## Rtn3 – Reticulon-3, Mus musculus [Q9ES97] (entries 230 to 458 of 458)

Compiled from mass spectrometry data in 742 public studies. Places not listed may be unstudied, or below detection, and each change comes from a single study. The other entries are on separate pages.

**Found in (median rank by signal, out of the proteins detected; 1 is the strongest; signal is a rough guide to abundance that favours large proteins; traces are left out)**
  full-grown oocytes: #1600 of 3400 (1 study)
  intestinal crypts: #1700 of 3800 (2 studies, 810 to 2600)
  late 2-cell embryo: #2000 of 5200 (2 studies, 1300 to 2700)
  hematopoietic progenitor cells: #2300 of 6600 (1 study)
  colon epithelium (Mus musculus with Citrobacter rodentium): #2200 of 6300 (1 study)
  cerebral microvessels: #1300 of 2300 (1 study)
  synovial fluid: #1200 of 2000 (1 study)
  submandibular gland: #1800 of 3900 (1 study)
  late 1-cell embryo: #2100 of 5200 (2 studies, 1300 to 2900)
  N9 microglia: #2300 of 6300 (1 study)
  mIMCD-3 cells: #2100 of 5100 (2 studies, 1700 to 2400)
  gastruloids: #2100 of 5000 (1 study)
  Pfa1 cells: #1800 of 4100 (1 study)
  Purkinje cells: #1500 of 2600 (1 study)
  embryo: #2200 of 5400 (2 studies, 2100 to 2200)
  lung tumor: #2100 of 5000 (2 studies, 1900 to 2200)
  cortical GFP-negative cells: #1900 of 3900 (2 studies, 1800 to 1900)
  cardiomyocytes: #1900 of 3900 (2 studies, 720 to 3000)
  B cells: #2100 of 4700 (2 studies, 1900 to 2200)
  neuroblastoma tumor: #2700 of 8200 (2 studies, 2100 to 3400)
  KPK cells: #1800 of 3700 (1 study)
  back skin: #1800 of 3600 (1 study)
  alveolar type 2 cells: #1900 of 3700 (1 study)
  preMegE bone marrow progenitors: #2000 of 4200 (1 study)
  forepaw: #1900 of 3500 (1 study)
  embryonic stem cells: #2200 of 4900 (18 studies, middle half 2000 to 2600)
  bone marrow pro/pre-B cells: #2100 of 4200 (1 study)
  NSC-34 cells: #2600 of 6300 (1 study)
  KP-1 cells: #2000 of 3600 (1 study)
  preCFU-E bone marrow progenitors: #2200 of 4400 (1 study)
  liver endothelial cells: #2200 of 4100 (1 study)
  kidney medullary cells: #2200 of 4200 (1 study)
  spinal cord stem cell cultures: #2500 of 4900 (1 study)
  pluripotent stem cells: #3000 of 7000 (1 study)
  muscle: #2200 of 3500 (1 study)
  Th2 cells: #3200 of 7200 (2 studies, 1600 to 4800)
  large intestine: #3200 of 7300 (1 study)
  neocortex: #2800 of 5100 (1 study)
  lineage-negative bone marrow cells: #2500 of 4000 (1 study)
  blastocyst: #2800 of 5100 (2 studies, 1700 to 3900)
  sublingual gland: #2500 of 3900 (1 study)
  LLC cells: #3000 of 5500 (1 study)
  activated B cells: #3600 of 7800 (2 studies, 3400 to 3900)
  CGR8 cells: #3500 of 6000 (1 study)
  spinal cord neural stem cells: #3400 of 5400 (1 study)
  activated splenocytes: #3400 of 5000 (1 study)
  lung fibroblasts: #4200 of 7100 (1 study)
  skin fibroblasts: #3700 of 5400 (1 study)
  Th17 cells: #4100 of 6000 (1 study)
  diaphragm: #4200 of 6100 (1 study)
  MH22a cells: #4300 of 6300 (1 study)
  ML-1 cells: #4700 of 7000 (1 study)

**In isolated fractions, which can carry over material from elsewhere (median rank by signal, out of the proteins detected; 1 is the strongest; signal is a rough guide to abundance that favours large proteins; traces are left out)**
  cerebral cortex, synaptosomes: #76 of 8100 (1 study)
  gonadal white adipocytes, culture medium: #76 of 6900 (1 study)
  T-cell blasts, exosomes: #61 of 3500 (1 study)
  cerebral cortex, cytosol: #100 of 8200 (1 study)
  hippocampus, cytosol: #110 of 7800 (1 study)
  brain and spinal cord, myelin: #87 of 4400 (1 study)
  adipocytes, extracellular vesicles: #60 of 1800 (1 study)
  brain endothelial cells, extracellular vesicles: #120 of 4900 (1 study)
  T-cell blasts, T-cell immunological synaptosomes: #100 of 3300 (1 study)
  small intestinal epithelial cells, membranes: #150 of 6400 (1 study)
  brain, membranes: #120 of 3900 (3 studies, 86 to 130)
  retina, membranes: #100 of 2600 (2 studies, 94 to 110)
  striatum synaptosomes, synaptosomes: #110 of 2500 (1 study)
  brain, synaptoneurosomes: #150 of 4300 (1 study)
  brain, synaptic vesicles: #140 of 3100 (1 study)
  tail tendon, soluble fraction: #130 of 2600 (1 study)
  cerebral cortex, synaptoneurosomes: #200 of 5500 (2 studies, 150 to 250)
  hepatic stellate cells, membranes: #170 of 3900 (1 study)
  forebrain, integral membranes: #140 of 1900 (1 study)
  tail tendon, high salt/SDS extract: #110 of 1100 (1 study)
  hippocampus, autophagic vesicles: #140 of 1800 (1 study)
  brain, synaptosomes: #160 of 1800 (1 study)
  mesothelial cells, membranes: #300 of 6000 (1 study)
  brown adipocytes, mitochondria: #230 of 3200 (1 study)
  striatum, synaptosomes: #350 of 7800 (1 study)
  hippocampus, FACS-sorted mossy fiber synaptosomes: #200 of 2400 (1 study)
  COPI vesicles: #96 of 560 (1 study)
  hippocampus, synaptic membranes: #230 of 2900 (1 study)
  inferior colliculus, synaptosome-enriched P2 fraction: #310 of 4700 (1 study)
  lung, extracellular vesicles: #240 of 2600 (1 study)
  cortical neurons, membranes: #240 of 2100 (1 study)
  prefrontal cortex, synaptic membranes: #300 of 3100 (1 study)
  J774 macrophages, light membranes: #310 of 3100 (1 study)
  synaptosomes: #290 of 2300 (2 studies, 270 to 310)
  GT1-7 cells, light organelle pellet: #370 of 3500 (1 study)
  bone marrow, membranes: #580 of 8500 (1 study)
  frontal cortex, synaptosomes: #350 of 3000 (1 study)
  brain microvessels, microvascular fragments: #610 of 9100 (1 study)
  striatum, synaptic membranes: #340 of 2700 (2 studies, 200 to 480)
  lung, nuclear extract: #570 of 7400 (1 study)
  brain, myelin: #270 of 1600 (1 study)
  cortical neuron neurites, neurites: #460 of 4500 (1 study)
  E0771 LM2 cells, plasma membrane: #400 of 3300 (1 study)
  brain, extracellular vesicles: #290 of 1700 (4 studies, 65 to 470)
  C2C12 cells, cytoplasm: #610 of 6900 (1 study)
  hippocampus, synaptosomes: #410 of 3100 (5 studies, 95 to 510)
  hippocampus, P2 membrane fraction: #430 of 2900 (1 study)
  brain, mitochondria: #420 of 2700 (2 studies, 410 to 440)
  striatum, extracellular vesicles: #230 of 790 (1 study)
  GT1-7 cells, mitochondria: #490 of 3400 (1 study)
  hippocampus, soluble fraction: #320 of 1500 (1 study)
  cerebral cortex, synaptic membranes: #290 of 1100 (1 study)
  heart, membranes: #460 of 2700 (1 study)
  cortical cultures, culture medium: #480 of 2500 (1 study)
  cortical cultures, culture medium (Mus musculus with Human alphaherpesvirus 1): #490 of 2600 (1 study)
  splenic dendritic cells, intracellular compartment: #370 of 1500 (1 study)
  cerebellum, synaptic membranes: #540 of 3000 (1 study)
  MC3T3-E1 cells, matrix vesicles: #400 of 1600 (1 study)
  cortical neuron soma, soma: #800 of 5800 (1 study)
  hepatic stellate cells, cytosol: #610 of 3100 (1 study)
  kidney, nuclear extract: #1000 of 7200 (1 study)
  spinal cord, insoluble fraction: #810 of 3800 (1 study)
  iKras PDAC cells, OOPS organic phase: #750 of 2600 (1 study)
  small intestinal epithelial cells, cytosol: #1000 of 4900 (1 study)
  retina photoreceptor segments, photoreceptor segments: #860 of 3000 (1 study)
  liver, membranes: #950 of 3400 (1 study)
  embryonic fibroblasts, membranes: #1000 of 3700 (1 study)
  retina outer nuclear layer, outer nuclear layer: #940 of 3200 (1 study)
  bone marrow neutrophils, neutrophil extracellular traps: #1300 of 4600 (1 study)
  liver, nuclear extract: #1900 of 6500 (1 study)
  bone marrow, cytoplasm: #2200 of 8000 (1 study)

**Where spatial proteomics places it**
  high-curvature endoplasmic reticulum: cortical neurons

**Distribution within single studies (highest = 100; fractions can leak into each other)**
  podocytes 100, glomerular endothelial cells 55, mesangial cells 46
  brain 100, kidney 26, liver 14
  lung 100, kidney 96, spleen 44, thymus 40
  cerebral cortex 100, hippocampus 94, cerebellum 37
  brain 100, kidney 23, liver 18
  brain 100, lung 54, gonadal adipose tissue 29, subcutaneous white adipose tissue 25, down to liver 6
  dorsal spinal cord 100, dorsal root ganglion 66, sciatic nerve 38, paw skin 15
  fractions of 4T1 cells: blebbisomes 100, 2800 g pellet 89, large extracellular vesicles 62, motile vesicles 29, down to small extracellular vesicles 10

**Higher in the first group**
  activated vs naive [primary B cells from mouse lymph nodes]: 1.9-fold (n=3)
  anti-IgM (40 h) vs naive [B cells purified from lymph nodes of adult C57BL/6 mice]: 1.9-fold (n=3)
  Compound 27 Elovl1 inhibitor (5 days) vs vehicle [cytoplasmic fraction of bone marrow cells from INR leukemic mice co-cultured with bone marrow endothelial cells]: 1.8-fold (n=3)
  LPS (24 h) vs untreated, wild type [bone marrow-derived macrophages from mice]: 2.9-fold (n=3)
  LPS (48 h) vs untreated, wild type [bone marrow-derived macrophages from mice]: 3.1-fold (n=3)
  leukemia with heterozygous mutant IL7R vs control pro/pre-B cells [sorted CD45-intermediate B220-intermediate IgM-negative pro- and pre-B cell precursors from bone marrow of mice]: 1.7-fold (n=3)
  leukemia with homozygous mutant IL7R vs control pro/pre-B cells [sorted CD45-intermediate B220-intermediate IgM-negative pro- and pre-B cell precursors from bone marrow of mice]: 1.9-fold (n=3)
  4 weeks vs 1 week of age [brain of C57BL/6J mice]: 1.6-fold (n=9)
  sorafenib vs DMSO [C2C12 mouse myotubes]: 1.6-fold (n=3)
  24 h starvation vs untreated [cultured Kras-driven mouse cancer cells (PMXS vector control line)]: 1.3-fold (n=3)
  CD3/CD28 stimulation for 48 h vs not stimulated, Foxk1 knockout [CD8+ T cells from wild-type mice]: 1.8-fold (n=4)
  Cstb knockout vs wild type [cerebellar synaptosomes of postnatal day 14 mice]: 1.6-fold (n=5)
  CYLD-deficient vs wild-type, day 3 of reprogramming [mouse embryonic fibroblasts and early iPSC colonies during reprogramming with Yamanaka factors]: 2.4-fold (n=3)
  CYLD-deficient vs wild-type, day 4 of reprogramming [mouse embryonic fibroblasts and early iPSC colonies during reprogramming with Yamanaka factors]: 1.6-fold (n=3)
  serum/LIF steady state vs 2iL ground state [mouse E14Tg2a embryonic stem cells]: 1.7-fold (n=3)
  epiblast-like stem cells (72 h) vs 2iL ground state [mouse E14Tg2a embryonic stem cells]: 2-fold (n=3)
  96 h vs 0 h [mouse embryonic stem cell-derived gastruloids]: 1.5-fold (n=3)
  Barth syndrome model vs wild type, both given solvent [heart tissue of mice]: 2.1-fold (n=3)
  high-fat diet-induced obesity vs chow-fed control [inguinal white adipose tissue of adult male C57BL/6J mice]: 2.1-fold (n=5)
  Foxn1 overexpression vs GFP control, both in normoxia [cultured mouse keratinocytes co-cultured with dermal fibroblasts]: 1.5-fold
  Foxn1 overexpression vs GFP control, both in hypoxia [cultured mouse keratinocytes co-cultured with dermal fibroblasts]: 1.6-fold
  4 weeks vs 1 week of age [kidney of C57BL/6J mice]: 1.6-fold (n=10)
  hepatocyte-specific Atg7 knockout vs control [cytoplasmic fraction of livers from 3-month-old C57BL/6 mice]: 2.3-fold
  hepatocyte Atg7 knockout with p62 S351A vs control [cytoplasmic fraction of livers from 3-month-old C57BL/6 mice]: 1.7-fold
  LPS (100 ng/ml, 24 h) vs untrained [macrophages differentiated in culture from mouse Hoxb8 progenitors with M-CSF]: 1.8-fold (n=4)
  poly(I:C) (10 µg/ml, 24 h) vs untrained [macrophages differentiated in culture from mouse Hoxb8 progenitors with M-CSF]: 1.7-fold (n=4)
  IL-4 and IL-33 vs untreated [cultured primary mouse mast cells]: 1.6-fold (n=4)
  IgE, IL-4 and IL-33 vs untreated [cultured primary mouse mast cells]: 2.1-fold (n=4)
  day 21 vs day 7 of osteogenic differentiation [matrix vesicles isolated from extracellular matrix of MC3T3-E1 mouse osteoblast cultures]: 3.9-fold (n=3)
  osmotic stress (sucrose 450 mosm/L, 24 h) vs control medium, both mock transfected [mouse embryonic fibroblast (MEF) cells]: 2.2-fold (n=5)
  osmotic stress (sucrose 450 mosm/L, 24 h) vs control medium, both Bpgm knockdown [mouse embryonic fibroblast (MEF) cells]: 2.2-fold (n=5)
  E17 vs E15.5 [polysome fraction from neocortex of CD-1 mice]: 1.6-fold (n=3)
  valinomycin with oleic acid vs valinomycin alone [mouse NIH-3T3 fibroblasts]: quantified only in Valinomycin + oleic acid (n=3)
  HDAC1 knockout vs wild type, under classical Th2 polarisation [in vitro polarised CD4+ T cells from spleen and lymph nodes of mice]: 1.5-fold (n=4)

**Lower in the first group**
  low-quality vs standard-quality feeder layer, medium at 6 h [conditioned medium of lethally irradiated mouse 3T3-J2 fibroblast feeder cells]: 1.7-fold (n=3)
  trametinib plus nintedanib (3 days) vs untreated [secreted proteins in concentrated culture supernatant of mouse 9091 pancreatic cancer cells]: 7.6-fold (n=3)
  trametinib plus nintedanib (7 days) vs untreated [secreted proteins in concentrated culture supernatant of mouse 9091 pancreatic cancer cells]: 5.3-fold (n=3)
  8 weeks high-fat diet vs 8 weeks regular chow [epididymal visceral white adipose tissue of mice]: 4.1-fold (n=5)
  4 weeks high-fat diet then 4 weeks chow vs 8 weeks regular chow [epididymal visceral white adipose tissue of mice]: 2.8-fold (n=5)
  medium from Atg7 knockout adipocytes vs medium from wild type adipocytes, both on high-fat diet [medium conditioned for 24 h by gonadal white adipose tissue adipocytes from high-fat-diet-fed mice]: 1.9-fold (n=4)
  postnatal day 30 vs postnatal day 1, wild type [whole lenses of postnatal day 30 C57BL/6J mice vs whole lenses of postnatal day 1 C57BL/6J mice]: 1.4-fold (n=3)
  p62 T352A knock-in vs p62 wild type, both with hepatocyte Atg7 knockout [cytoplasmic fraction of livers from 3-month-old C57BL/6 mice]: 1.6-fold
  high-fat diet vs normal chow diet [liver of mice]: 1.6-fold (n=8)
  lean-mouse adipocyte EVs (SEC) vs vehicle [SILAC heavy-labelled mouse MIN6 insulinoma cells]: 2.2-fold (n=4)
  valinomycin vs vehicle [mouse NIH-3T3 fibroblasts]: quantified only in DMSO control (n=3)
  cycloheximide vs control [mouse NIH/3T3 fibroblasts]: 1.5-fold (n=4)
  spared nerve injury vs sham surgery, 14 days after [sciatic nerve of 4-week-old female mice]: 1.6-fold (n=5)
  spared nerve injury vs sham surgery, 14 days after [sciatic nerve of 4-week-old male mice]: 1.5-fold (n=6)
  smooth muscle-specific LRP1 knockout vs wild type [superior mesenteric artery of 14-week-old mice]: 1.6-fold (n=4)

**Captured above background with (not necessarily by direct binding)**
  astrocyte TurboID endfoot pull-down vs tdTomato control pull-down, both PBS-injected [streptavidin pull-downs of biotinylated proteins from isolated cortical blood vessels of adult mice with astrocyte-specific AAV expression]: 2.8-fold (n=3)
  astrocyte TurboID endfoot pull-down vs tdTomato control pull-down, both LPS-injected [streptavidin pull-downs of biotinylated proteins from isolated cortical blood vessels of adult mice with astrocyte-specific AAV expression]: 2.5-fold (n=3)
  Arl13b-TurboID vs wild type without TurboID [streptavidin pull-downs of biotinylated proteins from brain of adult mice]: 5.9-fold (n=3)
  TH-Cre;Rosa26-TurboID biotinylated-protein pull-down vs wild-type without TurboID [streptavidin pull-downs from brainstem of adult mice]: 2.3-fold (n=3)
  TurboID-expressing cells vs untransduced cells, both with biotin and PBS [streptavidin pull-downs of biotinylated proteins from BV-2 mouse microglia expressing TurboID alone vs streptavidin pull-downs of biotinylated proteins from untransduced BV-2 mouse microglia]: quantified only in TurboID PBS (n=3)
  Myc-BirA*-TRIM9 deltaRING pull-down vs Myc-BirA* alone [streptavidin pull-downs of biotinylated proteins from cultured mouse embryonic cortical neurons]: 2.7-fold (n=2)
  Advillin-Cre TurboID vs Cre-negative control, both given biotin water [streptavidin pull-downs from L3-L5 dorsal root ganglia of adult mice fed biotin water]: 6.7-fold (n=8)
  hydroxylamine-treated vs no-hydroxylamine control, untreated cells [acyl-biotin exchange pull-downs from immortalized mouse bone marrow-derived macrophages]: quantified only in untreated HA+ (n=3)
  hydroxylamine-treated vs no-hydroxylamine control, LPS-stimulated cells [acyl-biotin exchange pull-downs from immortalized mouse bone marrow-derived macrophages]: quantified only in LPS HA+ (n=3)
  Pdzd8-3xHA knock-in pull-down vs wild-type (untagged) pull-down [anti-HA pull-downs from neocortex of postnatal day 10 mice]: 6.9-fold (n=3)
  Biotin-pd7SK pull-down vs scrambled Biotin-scr control [streptavidin pull-downs with biotinylated RNA oligonucleotides from lysate of mouse NSC-34 cells]: quantified only in 7SK pull-down (n=3)
  Advillin-Cre TurboID vs Cre-negative control, both given biotin water [streptavidin pull-downs from plantar paw skin of adult mice fed biotin water]: quantified only in TurboID peripheral terminals (n=9)
  B2 SINE 5' fragment RNA pull-down vs biotin-only pull-down [sciatic nerve axoplasm of mice, pulled down with biotinylated RNA]: 3-fold (n=3)
  PSD-targeted TurboID vs no TurboID [streptavidin pull-downs from somatosensory cortex of Tlx3-Cre mice (layer 5 IT neurons)]: 2.4-fold (n=2)
  PSD-targeted TurboID vs no TurboID [streptavidin pull-downs from somatosensory cortex of Sim1-Cre mice (layer 5 PT neurons)]: 2.4-fold (n=2)

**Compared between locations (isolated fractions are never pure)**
  MoVes vs small EVs [extracellular vesicles from mouse 4T1 breast cancer cells]: 3.2-fold higher (n=3)
  MoVes vs large EVs [extracellular vesicles from mouse 4T1 breast cancer cells]: 2.5-fold lower (n=3)
  brain capillary fraction vs whole brain lysate [Mus musculus]: 1.9-fold lower (n=4)
  isolated brain endothelial cells vs full brain tissue [Mus musculus]: 2.7-fold lower (n=4)
  cerebellum vs hippocampus, males [Mus musculus synaptic membranes]: 2.2-fold lower (n=4)
  GFP-positive interneurons vs GFP-negative cells, both from sham mice [Mus musculus]: 2-fold higher (n=6)
  dorsal spinal cord vs dorsal root ganglia [Mus musculus]: 1.5-fold higher (n=6)
  BFP-positive vs reporter-negative cells [FACS-sorted cells from mouse embryonic stem cell-derived gastruloids]: 2.3-fold lower (n=3)
  RFP-positive vs reporter-negative cells [FACS-sorted cells from mouse embryonic stem cell-derived gastruloids]: 1.6-fold lower (n=3)
  kidney vs brain [Mus musculus]: 4-fold lower (n=2)
  kidney vs brain [Mus musculus]: 4.5-fold lower (n=2)
  kidney vs liver, ZT4 [Mus musculus nuclear extract]: 2.4-fold higher (n=3)
  kidney vs liver, ZT7 [Mus musculus nuclear extract]: 2.6-fold higher (n=3)
  kidney vs liver, ZT10 [Mus musculus nuclear extract]: 2.9-fold higher (n=3)
  liver vs brain [Mus musculus]: 7.1-fold lower (n=2)
  liver vs brain [Mus musculus]: 5.6-fold lower (n=2)
  lung vs liver [Mus musculus membranes]: 2.5-fold higher (n=3)
  lung vs liver, ZT7 [Mus musculus nuclear extract]: 4.1-fold higher (n=3)
  lung vs liver, ZT10 [Mus musculus nuclear extract]: 2.4-fold higher (n=3)
  podocytes vs endothelial cells [Mus musculus]: 1.8-fold higher (n=5)
  TIS vs parental cell lysate [Mus musculus T-cell blasts]: 1.8-fold higher (n=3)
  exosomes vs parental cell lysate [Mus musculus T-cell blasts]: 9.3-fold lower (n=3)
  exosomes vs parental cell lysate [Mus musculus T-cell blasts]: 3-fold higher (n=3)
  tendon vs central muscle [soleus muscle of mice, dissected into parts]: 3.4-fold higher (n=4)

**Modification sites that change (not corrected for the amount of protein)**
  S230 phosphorylation (Q9ES97): P301S (PS19) tauopathy model vs wild type [brain (anterior left hemisphere) of mice]: 1.7-fold lower (n=4)
  S31 phosphorylation (Q9ES97): BCNU and auranofin (2 h) vs untreated, both stimulated with insulin [3T3-L1 adipocytes differentiated in culture from fibroblasts]: 1.7-fold higher (n=4)
  S31 phosphorylation (Q9ES97): dexamethasone vs untreated, both unstimulated [mouse 3T3-L1 adipocytes differentiated in culture]: 1.8-fold lower (n=4)
  S31 phosphorylation (Q9ES97): 450 mOsm/l medium vs 350 mOsm/l control, both at 37 °C [quiescent primary lung fibroblasts from mice, grown to confluence in culture]: 1.4-fold higher (n=2)
  S467 phosphorylation (Q9ES97): P301S (PS19) tauopathy model vs wild type [brain (anterior left hemisphere) of mice]: 2.9-fold lower (n=4)
  S596 phosphorylation (Q9ES97): P301S (PS19) tauopathy model vs wild type [brain (anterior left hemisphere) of mice]: 2-fold lower (n=4)
  S597 phosphorylation (Q9ES97): P301S (PS19) tauopathy model vs wild type [brain (anterior left hemisphere) of mice]: 2-fold lower (n=4)
  S704 phosphorylation (Q9ES97): pilocarpine-induced status epilepticus vs mock treatment, both 4 h after, diazepam given to both [hippocampus of adult male C57BL/6N mice]: 1.8-fold higher (n=4)
  T524 phosphorylation (Q9ES97): pilocarpine-induced status epilepticus vs mock treatment, both 4 h after, diazepam given to both [hippocampus of adult male C57BL/6N mice]: 1.4-fold higher (n=4)